# TG 16:0_14:1_14:0

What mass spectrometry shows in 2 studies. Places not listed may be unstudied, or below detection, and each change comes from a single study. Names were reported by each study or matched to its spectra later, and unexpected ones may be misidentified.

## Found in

  blood plasma (Homo sapiens); 1 study
  lung (Mus musculus); 1 study
  lung (Mus musculus with Mycobacterium tuberculosis); 1 study